== Tfdp1 (Transcription factor), Rattus norvegicus ==

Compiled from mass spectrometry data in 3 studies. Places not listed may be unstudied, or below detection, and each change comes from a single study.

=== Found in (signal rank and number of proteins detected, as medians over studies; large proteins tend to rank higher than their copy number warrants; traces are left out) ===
  heart primordium  #2600 of 7200 (1 study)
  primitive heart tube  #3200 of 7100 (1 study)
  RCS cells  #2300 of 3400 (1 study)
  INS-1E cells  #4800 of 10000 (1 study)

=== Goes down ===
  Torin1 vs untreated, wild type, in rat RCS chondrosarcoma cells: 1.6× (n=4)